# Tlr2 – Toll-like receptor 2 in Mus musculus

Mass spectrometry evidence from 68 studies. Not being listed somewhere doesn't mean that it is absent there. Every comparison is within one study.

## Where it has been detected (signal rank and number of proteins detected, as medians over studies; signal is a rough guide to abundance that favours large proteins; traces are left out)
lung neutrophils: no. 680 of 4200 (1 study)
alveolar macrophages: no. 730 of 4000 (1 study)
cultured microglia: no. 970 of 7000 (1 study)
spinal cord macrophages: no. 1200 of 8400 (1 study)
preosteoclasts: no. 1100 of 5600 (1 study)
synovial fluid cells: no. 980 of 3100 (1 study)
bone marrow-derived dendritic cells (Mus musculus with Murine coronavirus): no. 940 of 2600 (1 study)
liver sinusoidal endothelial cells: no. 1900 of 6500 (1 study)
immortalized macrophages: no. 1700 of 4900 (1 study)
RAW264.7 cells: no. 1700 of 5300 (3 studies, 1700 to 1800)
J774A.1 cells: no. 1900 of 5900 (1 study)
bone marrow-derived macrophages: no. 1900 of 6100 (9 studies, middle half 1300 to 2300)
liver-recruited macrophages: no. 1700 of 4600 (1 study)
bone marrow-derived dendritic cells: no. 1300 of 2900 (2 studies, 1300 to 1400)
bone marrow neutrophils: no. 2000 of 4100 (2 studies, 1800 to 2100)
blood myeloid cells: no. 2400 of 6000 (1 study)
Hoxb8-derived neutrophils: no. 2100 of 3900 (1 study)
RAW264.7 cells (Mus musculus with Streptococcus suis): no. 1800 of 2800 (1 study)
IMG microglial cells: no. 3200 of 7700 (2 studies, 2500 to 3800)
fetal liver HSPCs: no. 2300 of 3800 (1 study)
immortalized bone marrow-derived macrophages: no. 2800 of 5100 (3 studies, 2600 to 3400)
peritoneal macrophages: no. 3300 of 6800 (1 study)
microglia: no. 3100 of 6000 (7 studies, 1200 to 6300)
liver endothelial cells: no. 2700 of 4100 (1 study)
splenic red pulp macrophages: no. 3900 of 6400 (1 study)
podocytes: no. 4200 of 7400 (1 study)
cortex: no. 4300 of 6700 (1 study)
diaphragm: no. 4200 of 6100 (1 study)
embryonic fibroblasts: no. 4600 of 6900 (3 studies, 1100 to 5000)
lung: no. 5800 of 9700 (1 study)
visceral adipose tissue: no. 5900 of 8700 (1 study)

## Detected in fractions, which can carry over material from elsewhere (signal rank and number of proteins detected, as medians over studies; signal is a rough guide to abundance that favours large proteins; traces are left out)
M1 myeloid leukemia cells, cell surface: no. 180 of 800 (1 study)
bone marrow, membranes: no. 1200 of 8500 (1 study)
RAW264.7 cells, phagosomes: no. 790 of 2800 (1 study)

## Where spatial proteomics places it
plasma membrane: E14TG2a cells

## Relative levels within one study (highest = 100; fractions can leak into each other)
cultured microglia 100, microglia 2, BV-2 cells 1

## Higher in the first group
FACS-sorted blood progenitor cells from mice; GATA-2 -77 enhancer mutant vs wild type: 6.8× (n=3)
cytoplasmic fraction of bone marrow cells from INR leukemic mice co-cultured with bone marrow endothelial cells; Compound 27 Elovl1 inhibitor (5 days) vs vehicle: 2.7× (n=3)
bone marrow-derived macrophages differentiated in vitro with M-CSF from C57BL/6J mice; LPS (10 ng/ml, 24 h) vs untreated: 1.9× (n=4)
C2C12 mouse myoblast cell lysates; Igf2 GGCT motif deletion vs wild type: 1.8×
EpCAM+ colonic epithelial cells sorted from distal colon of C57BL/6 mice; wild-type C. rodentium-attached cells (6 dpi) vs uninfected: 2.1× (n=3)
EpCAM+ colonic epithelial cells sorted from distal colon of C57BL/6 mice; CRM12 C. rodentium-attached cells (6 dpi) vs uninfected: 1.7× (n=3)
immortalized adult-derived mouse microglial (IMG) cells; LPS (24 h) vs untreated, in wild type cells: 2.1× (n=3)
immortalized adult-derived mouse microglial (IMG) cells; LPS (24 h) vs untreated, in Kdm5b knockout cells: 1.9× (n=3)
immortalised bone marrow-derived macrophages (iBMDM) from mice, control sgRNA; LPS (12 h) vs untreated: 1.9× (n=4)
immortalized mouse macrophages (wild type); LPS (6 h) vs untreated: 2.7× (n=3)
immortalized mouse macrophages (wild type); LPS (24 h) vs untreated: 2.2× (n=3)
immortalized mouse macrophages with CRISPR MARCKS knockout; LPS (6 h) vs untreated, in MARCKS knockout cells: 3.1× (n=3)
immortalized mouse macrophages with CRISPR MARCKS knockout; LPS (24 h) vs untreated, in MARCKS knockout cells: 2.6× (n=3)
intestinal epithelial cells isolated from the colon of mice; wild-type Citrobacter rodentium infection vs uninfected: 1.5× (n=2)
kidney of adult male C57BL/6 mice; sepsis-associated acute kidney injury vs sepsis without kidney injury, both 24 h after LPS: quantified only in SA-AKI (n=6)
liver of mice; CDAHFD vs regular chow: 3× (n=6)
lung tissue of mice; bleomycin-induced fibrosis at day 28 vs healthy day 0: 2× (n=4)
cell-surface proteins captured from mouse M1 myeloid leukemia cells; MARCH1 overexpression vs control vector: 1.9× (n=5)
macrophages differentiated in culture from mouse Hoxb8 progenitors with M-CSF; LPS (100 ng/ml, 24 h) vs untrained: 4.4× (n=4)
macrophages differentiated in culture from mouse Hoxb8 progenitors with M-CSF; poly(I:C) (10 µg/ml, 24 h) vs untrained: 3.9× (n=4)
CD11b-positive microglia isolated from cerebrum of mice; APP NL-G-F knock-in vs wild type, 6 months old: 1.6× (n=3)
CD11b-positive microglia isolated from cerebrum of mice; APP NL-G-F knock-in vs wild type, 12 months old: 1.6× (n=3)
acutely isolated (CD11b MACS) microglia from mice; Cln3Δex7/8 homozygous vs control, at 12 months of age: 1.5× (n=4)
pancreas of mice; cerulein-induced acute pancreatitis vs sham: 2.2× (n=6)
right ventricle of mice; Pkp2 conditional knockout vs control: 2.1× (n=5)
back skin of adult mice; imiquimod with vehicle gel vs vehicle gel only: 2× (n=6)
spleen of C57BL/6J mice; 4 weeks vs 1 week of age: 2.2× (n=10)

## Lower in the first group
splenic CD23+ B cells from mice, purified and stimulated in vitro; TLR9 ligand added vs none, in wild-type B cells stimulated with anti-IgM and anti-CD40: 1.3× (n=4)
splenic CD23+ B cells from mice, purified and stimulated in vitro; TLR9 ligand added vs none, in Rock1 knockout B cells stimulated with anti-IgM and anti-CD40: 1.4× (n=4)
EpCAM+ colonic epithelial cells sorted from distal colon of C57BL/6 mice; C. rodentium-attached vs non-attached cells, CRM12 infection at 6 dpi: 1.4× (n=3)
Hoxb8-immortalized myeloid progenitors from C57BL/6 mice differentiated into macrophages in culture; CCDC134 knockout vs control sgRen: 3.4× (n=4)
immortalized adult-derived mouse microglial (IMG) cells; interleukin-4 (24 h) vs untreated, in wild type cells: 2× (n=3)
immortalized adult-derived mouse microglial (IMG) cells; interleukin-4 (24 h) vs untreated, in Kdm5b knockout cells: 2.1× (n=3)
mouse RAW264.7 macrophage cell line; IL-4 (48 h) vs untreated: 2.1× (n=3, technical repeats)
subcutaneous white adipose tissue of male C57BL/6J mice; cold (5 °C) vs thermoneutral (30 °C), 3 weeks: 2.4× (n=5)

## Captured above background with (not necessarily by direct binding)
acyl-biotin exchange pull-downs from immortalized mouse bone marrow-derived macrophages; hydroxylamine-treated vs no-hydroxylamine control, untreated cells: 6.3× (n=3)
acyl-biotin exchange pull-downs from immortalized mouse bone marrow-derived macrophages; hydroxylamine-treated vs no-hydroxylamine control, LPS-stimulated cells: 8.5× (n=3)